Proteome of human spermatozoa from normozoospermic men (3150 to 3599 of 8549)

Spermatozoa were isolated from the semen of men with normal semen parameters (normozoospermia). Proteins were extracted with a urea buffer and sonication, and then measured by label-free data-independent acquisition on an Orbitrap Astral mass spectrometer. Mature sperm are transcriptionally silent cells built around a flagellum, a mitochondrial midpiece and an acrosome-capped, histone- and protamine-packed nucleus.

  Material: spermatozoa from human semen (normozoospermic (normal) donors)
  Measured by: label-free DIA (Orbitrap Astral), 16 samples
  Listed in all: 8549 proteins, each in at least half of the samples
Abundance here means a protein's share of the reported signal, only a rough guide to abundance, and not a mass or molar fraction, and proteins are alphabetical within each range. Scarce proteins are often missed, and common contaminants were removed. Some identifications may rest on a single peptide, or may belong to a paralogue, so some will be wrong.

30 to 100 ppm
  ATP-binding cassette sub-family F member 2 (ABCF2)
  Alpha/beta hydrolase domain-containing protein 17B (ABHD17B)
  Disintegrin and metalloproteinase domain-containing protein 9 (ADAM9)
  Aldehyde dehydrogenase family 16 member A1 (ALDH16A1)
  Dol-P-Man:Man(7)GlcNAc(2)-PP-Dol alpha-1,6-mannosyltransferase (ALG12)
  UDP-N-acetylglucosamine transferase subunit ALG13 (ALG13)
  Alpha-ketoglutarate-dependent dioxygenase alkB homolog 7, mitochondrial (ALKBH7)
  Alsin (ALS2)
  Anoctamin-7 (ANO7)
  Anosmin-1 (ANOS1)
  AP-4 complex subunit epsilon-1 (AP4E1)
  DNA dC->dU-editing enzyme APOBEC-3G (APOBEC3G)
  Rho guanine nucleotide exchange factor 6 (ARHGEF6)
  Probable bifunctional dTTP/UTP pyrophosphatase/methyltransferase protein (ASMTL)
  ATP synthase F(0) complex subunit C2, mitochondrial (ATP5MC2)
  V-type proton ATPase subunit F (ATP6V1F)
  Axonemal dynein light chain domain-containing protein 1 (AXDND1)
  Beta-1,4-galactosyltransferase 5 (B4GALT5)
  Transcription regulator protein BACH1 (BACH1)
  Bcl-2-like protein 1 (BCL2L1)
  Membrane protein BRI3 (BRI3)
  Binder of sperm protein homolog 1 (BSPH1)
  Uncharacterized protein C12orf71 (C12orf71)
  Guanine nucleotide exchange factor C9orf72 (C9orf72)
  Cation channel sperm-associated protein 2 (CATSPER2)
  Cerebellin-1 (CBLN1)
  Sperm annulus positionning complex subunit Chibby3 (CBY3)
  Coiled-coil domain-containing protein 126 (CCDC126)
  Coiled-coil domain-containing protein 150 (CCDC150)
  Coiled-coil domain-containing protein 158 (CCDC158)
  Cyclin-dependent kinase 16 (CDK16)
  Cilia- and flagella-associated protein 300 (CFAP300)
  Cilia- and flagella-associated protein 73 (CFAP73)
  Glutathione-specific gamma-glutamylcyclotransferase 2 (CHAC2)
  Chondroadherin-like protein (CHADL)
  Choline kinase alpha (CHKA)
  Inhibitor of nuclear factor kappa-B kinase subunit alpha (CHUK)
  Cytosolic iron-sulfur assembly component 3 (CIAO3)
  Cytoskeleton-associated protein 5 (CKAP5)
  Lipid scramblase CLPTM1L (CLPTM1L)
  Cyclic nucleotide-binding domain-containing protein 2 (CNBD2)
  CCR4-NOT transcription complex subunit 10 (CNOT10)
  Collagen alpha-1(IV) chain (COL4A1)
  Ciliogenesis and planar polarity effector 1 (CPLANE1)
  Cellular retinoic acid-binding protein 2 (CRABP2)
  cTAGE family member 15 (CTAGE15)
  Cullin-4B (CUL4B)
  CYFIP-related Rac1 interactor A (CYRIA)
  Dynactin subunit 6 (DCTN6)
  ATP-dependent RNA helicase DDX3Y (DDX3Y)
  ATP-dependent RNA helicase DHX29 (DHX29)
  ATP-dependent RNA helicase DHX30 (DHX30)
  Putative pre-mRNA-splicing factor ATP-dependent RNA helicase DHX32 (DHX32)
  DnaJ homolog subfamily C member 10 (DNAJC10)
  Dynein light chain Tctex-type 3 (DYNLT3)
  Etoposide-induced protein 2.4 homolog (EI24)
  Eukaryotic translation initiation factor 1A, X-chromosomal (EIF1AX)
  Eukaryotic initiation factor 4A-III (EIF4A3)
  ER membrane protein complex subunit 6 (EMC6)
  Echinoderm microtubule-associated protein-like 5 (EML5)
  Protein FAM83H (FAM83H)
  F-box only protein 36 (FBXO36)
  Protein farnesyltransferase subunit beta (FNTB)
  Lysosomal acid glucosylceramidase (GBA1)
  1,4-alpha-glucan-branching enzyme (GBE1)
  ADP-ribosylation factor-binding protein GGA2 (GGA2)
  Glutaredoxin-1 (GLRX)
  Glycolipid transfer protein (GLTP)
  Pancreatic secretory granule membrane major glycoprotein GP2 (GP2)
  Glutathione S-transferase kappa 1 (GSTK1)
  Histone H1.5 (H1-5)
  Protein Hikeshi (HIKESHI)
  High mobility group protein B2 (HMGB2)
  Heterogeneous nuclear ribonucleoprotein D0 (HNRNPD)
  Heat shock factor 2-binding protein (HSF2BP)
  Intraflagellar transport protein 46 homolog (IFT46)
  Intraflagellar transport protein 81 homolog (IFT81)
  Immunoglobulin-binding protein 1 family member C (IGBP1C)
  Inositol polyphosphate 4-phosphatase type II (INPP4B)
  Phosphatidylinositol 3,4,5-trisphosphate 5-phosphatase 2 (INPPL1)
  Importin-8 (IPO8)
  ER lumen protein-retaining receptor 2 (KDELR2)
  Alpha-ketoglutarate dehydrogenase component 4 (KGD4)
  Kinesin-like protein KIF9 (KIF9)
  Leucine-rich repeat-containing protein 45 (LRRC45)
  U6 snRNA-associated Sm-like protein LSm2 (LSM2)
  U6 snRNA-associated Sm-like protein LSm7 (LSM7)
  Latexin (LXN)
  Melanoma-associated antigen D1 (MAGED1)
  Mitogen-activated protein kinase 10 (MAPK10)
  Multiple coagulation factor deficiency protein 2 (MCFD2)
  Mitochondrial calcium uniporter regulator 1 (MCUR1)
  NADP-dependent malic enzyme (ME1)
  Alpha-1,6-mannosylglycoprotein 6-beta-N-acetylglucosaminyltransferase A (MGAT5)
  Protein MMP24OS (MMP24OS)
  Matrilysin (MMP7)
  Large ribosomal subunit protein mL46 (MRPL46)
  Mitochondrial carrier homolog 1 (MTCH1)
  E3 ubiquitin-protein ligase MYCBP2 (MYCBP2)
  N-acyl-phosphatidylethanolamine-hydrolyzing phospholipase D (NAPEPLD)
  Neurochondrin (NCDN)
  Arginine-hydroxylase NDUFAF5, mitochondrial (NDUFAF5)
  Neurite extension and migration factor (NEXMIF)
  Nuclear receptor-binding protein 2 (NRBP2)
  NudC domain-containing protein 2 (NUDCD2)
  ADP-sugar pyrophosphatase (NUDT5)
  OTU domain-containing protein 6A (OTUD6A)
  Phosphofurin acidic cluster sorting protein 2 (PACS2)
  Protein mono-ADP-ribosyltransferase PARP10 (PARP10)
  Pre-B-cell leukemia transcription factor-interacting protein 1 (PBXIP1)
  Propionyl-CoA carboxylase beta chain, mitochondrial (PCCB)
  Programmed cell death protein 10 (PDCD10)
  2',5'-phosphodiesterase 12 (PDE12)
  GPI-anchor transamidase component PIGS (PIGS)
  Plasminogen (PLG)
  Serum paraoxonase/lactonase 3 (PON3)
  Calcineurin subunit B type 2 (PPP3R2)
  Peripherin (PRPH)
  Tyrosine-protein phosphatase non-receptor type 23 (PTPN23)
  Peptidyl-tRNA hydrolase 2, mitochondrial (PTRH2)
  Guanine nucleotide exchange factor MSS4 (RABIF)
  DNA repair protein RAD50 (RAD50)
  Ras-specific guanine nucleotide-releasing factor RalGPS2 (RALGPS2)
  E3 ubiquitin-protein ligase RNF138 (RNF138)
  Ras-related GTP-binding protein B (RRAGB)
  Ras-related GTP-binding protein C (RRAGC)
  RNA transcription, translation and transport factor protein (RTRAF)
  Serine--tRNA ligase, mitochondrial (SARS2)
  N-terminal kinase-like protein (SCYL1)
  Protein sel-1 homolog 2 (SEL1L2)
  Semaphorin-3D (SEMA3D)
  Sentrin-specific protease 8 (SENP8)
  Splicing factor, proline- and glutamine-rich (SFPQ)
  Solute carrier family 12 member 6 (SLC12A6)
  Solute carrier family 25 member 44 (SLC25A44)
  Zinc transporter 7 (SLC30A7)
  Amino acid transporter heavy chain SLC3A2 (SLC3A2)
  Sodium-dependent multivitamin transporter (SLC5A6)
  Slit homolog 2 protein (SLIT2)
  Antileukoproteinase (SLPI)
  Synaptosomal-associated protein 29 (SNAP29)
  Extracellular superoxide dismutase [Cu-Zn] (SOD3)
  Spartin (SPART)
  Putative protein SPATA31J1 (SPATA31J1)
  Kunitz-type protease inhibitor 2 (SPINT2)
  Sequestosome-1 (SQSTM1)
  Serine/arginine-rich splicing factor 1 (SRSF1)
  Serine/threonine-protein kinase 31 (STK31)
  Syntaxin-7 (STX7)
  Syntaxin-8 (STX8)
  TAR DNA-binding protein 43 (TARDBP)
  TBC1 domain family member 7 (TBC1D7)
  Transcription factor E3 (TFE3)
  Probable tRNA(His) guanylyltransferase (THG1L)
  Mitochondrial import inner membrane translocase subunit Tim22 (TIMM22)
  BOS complex subunit TMEM147 (TMEM147)
  Transmembrane protein 245 (TMEM245)
  Transmembrane protein 87A (TMEM87A)
  Protein disulfide-isomerase TMX3 (TMX3)
  Testis-specific Y-encoded protein 9 (TSPY9/TSPY2/TSPY3/…)
  Tetratricopeptide repeat protein 1 (TTC1)
  Dolichyl-diphosphooligosaccharide--protein glycosyltransferase subunit TUSC3 (TUSC3)
  Thioredoxin reductase 3 (TXNRD3)
  Ubiquitin-like modifier-activating enzyme 7 (UBA7)
  (E3-independent) E2 ubiquitin-conjugating enzyme (UBE2O)
  Ubiquitin-fold modifier-conjugating enzyme 1 (UFC1)
  Vam6/Vps39-like protein (VPS39)
  Vacuolar protein sorting-associated protein 41 homolog (VPS41)
  Vacuolar protein sorting-associated protein 52 homolog (VPS52)
  Vesicle transport through interaction with t-SNAREs homolog 1A (VTI1A)
  Serine/threonine-protein kinase WNK2 (WNK2)
  Endoribonuclease YbeY (YBEY)
  Y-box-binding protein 2 (YBX2)
  Protein YIPF5 (YIPF5)
  Protein YIPF6 (YIPF6)

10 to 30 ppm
  Lysophosphatidylserine lipase ABHD12 (ABHD12)
  Monoacylglycerol lipase ABHD2 (ABHD2)
  BRISC complex subunit Abraxas 2 (ABRAXAS2)
  3-ketoacyl-CoA thiolase, peroxisomal (ACAA1)
  Angiotensin-converting enzyme 2 (ACE2)
  Malonate--CoA ligase ACSF3, mitochondrial (ACSF3)
  Beta-actin-like protein 2 (ACTBL2)
  Alpha-adducin (ADD1)
  Acireductone dioxygenase (ADI1)
  Adipogenesis regulatory factor (ADIRF)
  ATPase family gene 2 protein homolog B (AFG2B)
  1-acyl-sn-glycerol-3-phosphate acyltransferase alpha (AGPAT1)
  A-kinase anchor protein 1, mitochondrial (AKAP1)
  Alkaline phosphatase, tissue-nonspecific isozyme (ALPL)
  Ankyrin repeat domain-containing protein 13A (ANKRD13A)
  AP-1 complex subunit sigma-1A (AP1S1)
  Aquaporin-2 (AQP2)
  Rho GTPase-activating protein 15 (ARHGAP15)
  Rho GTPase-activating protein 6 (ARHGAP6)
  Activating signal cointegrator 1 complex subunit 3 (ASCC3)
  Aspartoacylase (ASPA)
  Autophagy-related protein 101 (ATG101)
  ATP synthase F(1) complex subunit epsilon, mitochondrial (ATP5F1E/ATP5F1EP2)
  Phospholipid-transporting ATPase IC (ATP8B1)
  Azurocidin (AZU1)
  BAR/IMD domain-containing adapter protein 2 (BAIAP2)
  BBSome complex member BBS7 (BBS7)
  Protein PTHB1 (BBS9)
  BET1 homolog (BET1)
  UPF0696 protein C11orf68 (C11orf68)
  Soluble calcium-activated nucleotidase 1 (CANT1)
  Probable cysteine--tRNA ligase, mitochondrial (CARS2)
  Caspase-7 (CASP7)
  Coiled-coil domain-containing protein 60 (CCDC60)
  Coiled-coil domain-containing protein 77 (CCDC77)
  Coiled-coil domain-containing protein 91 (CCDC91)
  CCN family member 1 (CCN1)
  CDP-diacylglycerol--inositol 3-phosphatidyltransferase (CDIPT)
  Cyclin-dependent kinase 18 (CDK18)
  Cell adhesion molecule CEACAM5 (CEACAM5)
  Protein CEBPZOS (CEBPZOS)
  CEP295 N-terminal-like protein (CEP295NL)
  Centrosomal protein of 95 kDa (CEP95)
  Cilia- and flagella-associated protein 68 (CFAP68)
  Cingulin-like protein 1 (CGNL1)
  Choline/ethanolamine kinase (CHKB)
  Charged multivesicular body protein 1a (CHMP1A)
  CBY1-interacting BAR domain-containing protein 1 (CIBAR1)
  CCR4-NOT transcription complex subunit 9 (CNOT9)
  Cleavage and polyadenylation specificity factor subunit 3 (CPSF3)
  Cysteine-rich protein 1 (CRIP1)
  Adapter molecule crk (CRK)
  Cartilage-associated protein (CRTAP)
  Casein kinase I isoform delta (CSNK1D)
  Cancer/testis antigen family 47 member B1 (CT47B1)
  C-terminal-binding protein 1 (CTBP1)
  Src substrate cortactin (CTTN)
  Cubilin (CUBN)
  Cullin-4A (CUL4A)
  DDB1- and CUL4-associated factor 10 (DCAF10)
  DDB1- and CUL4-associated factor 6 (DCAF6)
  N(G),N(G)-dimethylarginine dimethylaminohydrolase 1 (DDAH1)
  Epithelial discoidin domain-containing receptor 1 (DDR1)
  Probable ATP-dependent RNA helicase DDX17 (DDX17)
  Probable ATP-dependent RNA helicase DDX5 (DDX5)
  Defensin beta 118 (DEFB118)
  Protein DGCR6L (DGCR6L)
  Protein diaphanous homolog 2 (DIAPH2)
  Putative C-mannosyltransferase DPY19L2P1 (DPY19L2P1)
  E3 ubiquitin-protein ligase DTX3L (DTX3L)
  Dual specificity protein phosphatase 21 (DUSP21)
  Dual specificity protein phosphatase 3 (DUSP3)
  Double homeobox protein A (DUXA/DUX1/DUX4L2/…)
  Enhancer of mRNA-decapping protein 4 (EDC4)
  Pro-epidermal growth factor (EGF)
  EH domain-binding protein 1-like protein 1 (EHBP1L1)
  EARP and GARP complex-interacting protein 1 (EIPR1)
  Neutrophil elastase (ELANE)
  Engulfment and cell motility protein 2 (ELMO2)
  Elongator complex protein 5 (ELP5)
  Epidermal growth factor receptor substrate 15-like 1 (EPS15L1)
  Erbin (ERBIN)
  Ethanolamine kinase 1 (ETNK1)
  Limbin (EVC2)
  Envoplakin (EVPL)
  Protein FAM177A1 (FAM177A1)
  Protein FAM187B (FAM187B)
  Protein FAM241B (FAM241B)
  FERM, ARHGEF and pleckstrin domain-containing protein 2 (FARP2)
  Ferredoxin-2, mitochondrial (FDX2)
  Peptidyl-prolyl cis-trans isomerase FKBP2 (FKBP2)
  Flagellum-associated coiled-coil domain-containing protein 1 (FLACC1)
  Protein FMC1 homolog (FMC1)
  Ferritin light chain (FTL)
  G antigen 2B/2C (GAGE2B/GAGE13/GAGE2A/…)
  N-acetylgalactosamine-6-sulfatase (GALNS)
  Guanidinoacetate N-methyltransferase (GAMT)
  Golgi-associated RAB2 interactor protein 5A (GARIN5A)
  Vitamin D-binding protein (GC)
  Glucose-fructose oxidoreductase domain-containing protein 2 (GFOD2)
  ARF GTPase-activating protein GIT1 (GIT1)
  Golgi-associated plant pathogenesis-related protein 1 (GLIPR2)
  Golgin subfamily A member 6-like protein 6 (GOLGA6L6)
  Guanylate kinase (GUK1)
  HBS1-like protein (HBS1L)
  HEAT repeat-containing protein 5B (HEATR5B)
  HLA class I histocompatibility antigen, C alpha chain (HLA-C)
  Biotin--protein ligase (HLCS)
  High mobility group protein B4 (HMGB4)
  Heterogeneous nuclear ribonucleoprotein A1 (HNRNPA1)
  Heterogeneous nuclear ribonucleoprotein L (HNRNPL)
  Hippocalcin-like protein 1 (HPCAL1)
  BLOC-3 complex member HPS1 (HPS1)
  Estradiol 17-beta-dehydrogenase 11 (HSD17B11)
  Intraflagellar transport protein 25 homolog (IFT25)
  Intraflagellar transport protein 80 homolog (IFT80)
  Immunoglobulin heavy constant alpha 1 (IGHA1)
  Immunoglobulin kappa constant (IGKC)
  Indian hedgehog protein (IHH)
  Zinc finger protein Aiolos (IKZF3)
  Inositol hexakisphosphate kinase 1 (IP6K1)
  Ubiquitin-like protein ISG15 (ISG15)
  Integrin alpha-E (ITGAE)
  Inositol 1,4,5-trisphosphate receptor-interacting protein-like 1 (ITPRIPL1)
  Katanin p80 WD40 repeat-containing subunit B1 (KATNB1)
  Kinesin-associated protein 3 (KIFAP3)
  Kinesin-like protein KIFC3 (KIFC3)
  Kinesin light chain 1 (KLC1)
  La-related protein 1B (LARP1B)
  Leucine--tRNA ligase, mitochondrial (LARS2)
  LIM and senescent cell antigen-like-containing domain protein 1 (LIMS1)
  Protein lin-7 homolog C (LIN7C)
  Lysosomal acid lipase/cholesteryl ester hydrolase (LIPA)
  Lysosomal cobalamin transport escort protein LMBD1 (LMBRD1)
  Lysyl oxidase homolog 4 (LOXL4)
  Leucine-rich repeat-containing protein 1 (LRRC1)
  Leucine-rich repeat-containing protein 71 (LRRC71)
  U6 snRNA-associated Sm-like protein LSm6 (LSM6)
  Microtubule-actin cross-linking factor 1, isoforms 1/2/3/4/5 (MACF1)
  Protein mago nashi homolog 2 (MAGOHB)
  Alpha-mannosidase 2 (MAN2A1)
  Alpha-mannosidase 2x (MAN2A2)
  Mitogen-activated protein kinase 13 (MAPK13)
  Mitogen-activated protein kinase 9 (MAPK9)
  Matrin-3 (MATR3)
  Membrane-bound acylglycerophosphatidylinositol O-acyltransferase MBOAT7 (MBOAT7)
  MTOR-associated protein MEAK7 (MEAK7)
  Meiosis-specific coiled-coil domain-containing protein MEIOC (MEIOC)
  Methionine aminopeptidase 2 (METAP2)
  Glutathione S-transferase 3, mitochondrial (MGST3)
  E3 ubiquitin-protein ligase makorin-2 (MKRN2)
  Myeloid cell nuclear differentiation antigen (MNDA)
  MOB kinase activator 3A (MOB3A)
  MORN repeat-containing protein 5 (MORN5)
  Mitochondrial pyruvate carrier 1 (MPC1)
  5-formyltetrahydrofolate cyclo-ligase (MTHFS)
  Myb-binding protein 1A (MYBBP1A)
  Unconventional myosin-Id (MYO1D)
  N-alpha-acetyltransferase 25, NatB auxiliary subunit (NAA25)
  Serine/threonine-protein kinase Nek7 (NEK7)
  NACHT, LRR and PYD domains-containing protein 2 (NLRP2)
  Nicotinamide/nicotinic acid mononucleotide adenylyltransferase 3 (NMNAT3)
  Nucleolar protein 3 (NOL3)
  NPC intracellular cholesterol transporter 1 (NPC1)
  NAD(P)H dehydrogenase [quinone] 1 (NQO1)
  7-methylguanosine phosphate-specific 5'-nucleotidase (NT5C3B)
  Ornithine aminotransferase, mitochondrial (OAT)
  Protein odr-4 homolog (ODR4)
  Metalloendopeptidase OMA1, mitochondrial (OMA1)
  tRNA N6-adenosine threonylcarbamoyltransferase (OSGEP)
  Immunoglobulin alpha-2 heavy chain (P0DOX2)
  Protein kinase C and casein kinase substrate in neurons protein 2 (PACSIN2)
  Protein PALS1 (PALS1)
  PAS domain-containing serine/threonine-protein kinase (PASK)
  Pyruvate carboxylase, mitochondrial (PC)
  Pericentriolar material 1 protein (PCM1)
  Proliferating cell nuclear antigen (PCNA)
  High affinity cAMP-specific and IBMX-insensitive 3',5'-cyclic phosphodiesterase 8A (PDE8A)
  Phosphatidylethanolamine N-methyltransferase (PEMT)
  Peroxisomal targeting signal 1 receptor (PEX5)
  Pyroglutamyl-peptidase 1 (PGPEP1)
  Phosphatidylinositol 4-kinase alpha (PI4KA)
  Piercer of microtubule wall 2 protein (PIERCE2)
  Type 1 phosphatidylinositol 4,5-bisphosphate 4-phosphatase (PIP4P1)
  Piwi-like protein 1 (PIWIL1)
  Multifunctional procollagen lysine hydroxylase and glycosyltransferase LH3 (PLOD3)
  Phospholipid scramblase 1 (PLSCR1)
  Protein phosphatase 1F (PPM1F)
  Protein phosphatase 1 regulatory subunit 36 (PPP1R36)
  Serine/threonine-protein phosphatase 2A 55 kDa regulatory subunit B gamma isoform (PPP2R2C)
  Prolargin (PRELP)
  Protein kinase C iota type (PRKCI)
  Polypyrimidine tract-binding protein 3 (PTBP3)
  Phosphatidylserine synthase 1 (PTDSS1)
  Tyrosine-protein phosphatase non-receptor type 11 (PTPN11)
  Peroxidasin homolog (PXDN)
  Ras-related protein Rab-21 (RAB21)
  Ras-related protein Rab-23 (RAB23)
  Ras-related protein Rab-35 (RAB35)
  Rab-like protein 6 (RABL6)
  Ras-related protein Rap-1A (RAP1A)
  Rap1 GTPase-activating protein 1 (RAP1GAP)
  Serine hydrolase RBBP9 (RBBP9)
  RNA-binding motif protein, X chromosome (RBMX)
  Calcipressin-1 (RCAN1)
  E3 ubiquitin-protein ligase RNF114 (RNF114)
  Protein rogdi homolog (ROGDI)
  Large ribosomal subunit protein eL36 (RPL36)
  Small ribosomal subunit protein eS17 (RPS17)
  RUN and FYVE domain-containing protein 2 (RUFY2)
  Protein S100-P (S100P)
  Deoxynucleoside triphosphate triphosphohydrolase SAMHD1 (SAMHD1)
  Histone deacetylase complex subunit SAP18 (SAP18)
  Protein transport protein Sec16A (SEC16A)
  Protein transport protein Sec23A (SEC23A)
  Thioredoxin reductase-like selenoprotein T (SELENOT)
  Serpin H1 (SERPINH1)
  Splicing factor 3B subunit 2 (SF3B2)
  Sideroflexin-3 (SFXN3)
  NAD-dependent protein deacylase sirtuin-5, mitochondrial (SIRT5)
  Long-chain fatty acid transport protein 2 (SLC27A2)
  Probable proton-coupled zinc antiporter SLC30A3 (SLC30A3)
  Choline transporter-like protein 4 (SLC44A4)
  Sphingomyelin phosphodiesterase (SMPD1)
  Smoothelin-like protein 2 (SMTNL2)
  Sorting nexin-3 (SNX3)
  Sperm acrosome membrane-associated protein 6 (SPACA6)
  Putative protein SPATA31F2P (SPATA31F2P)
  Protein SPMIP3 (SPMIP3)
  SPRY domain-containing protein 4 (SPRYD4)
  Signal recognition particle subunit SRP72 (SRP72)
  Serine/arginine-rich splicing factor 3 (SRSF3)
  STAM-binding protein (STAMBP)
  Signal-transducing adaptor protein 2 (STAP2)
  Serine/threonine-protein kinase 25 (STK25)
  TBC1 domain family member 23 (TBC1D23)
  TBC1 domain family member 9B (TBC1D9B)
  Testis-expressed protein 52 (TEX52)
  Testis-expressed protein 53 (TEX53)
  Transferrin receptor protein 1 (TFRC)
  Trans-Golgi network integral membrane protein 2 (TGOLN2)
  Acyl-coenzyme A thioesterase THEM4 (THEM4)
  Fructose-2,6-bisphosphatase TIGAR (TIGAR)
  Protein lifeguard 3 (TMBIM1)
  Voltage-gated chloride channel TMC4 (TMC4)
  Protein kish-B (TMEM167B)
  Transmembrane protein 185A (TMEM185A/TMEM185B)
  Thioredoxin-related transmembrane protein 2 (TMX2)
  Torsin-1B (TOR1B)
  TP53-target gene 5 protein (TP53TG5)
  Tubulin polyglutamylase TTLL11 (TTLL11)
  Gamma-tubulin complex component 3 (TUBGCP3)
  Tumor suppressor candidate 2 (TUSC2)
  Ubiquitin-conjugating enzyme E2 H (UBE2H)
  Ubiquitin-conjugating enzyme E2 L5 (UBE2L5)
  Ubiquilin-1 (UBQLN1)
  Protein unc-119 homolog B (UNC119B)
  Ubiquitin-related modifier 1 (URM1)
  Ubiquitin carboxyl-terminal hydrolase 15 (USP15)
  Ubiquitin carboxyl-terminal hydrolase 24 (USP24)
  Ubiquitin carboxyl-terminal hydrolase 9Y (USP9Y)
  Vesicle-associated membrane protein 7 (VAMP7)
  Deubiquitinating protein VCPIP1 (VCPIP1)
  Vacuolar protein sorting-associated protein 4A (VPS4A)
  Vacuolar protein sorting-associated protein 8 homolog (VPS8)
  WASH complex subunit 3 (WASHC3)
  WD repeat-containing protein 54 (WDR54)
  WD repeat-containing protein 7 (WDR7)
  WD repeat-containing protein 93 (WDR93)
  WD repeat-containing protein WRAP73 (WRAP73)
  Tyrosine-protein kinase Yes (YES1)
  Zinc finger and BTB domain-containing protein 43 (ZBTB43)
  Zinc finger CCCH domain-containing protein 7B (ZC3H7B)
  Zinc finger protein ZPR1 (ZPR1)
  Zinc finger ZZ-type and EF-hand domain-containing protein 1 (ZZEF1)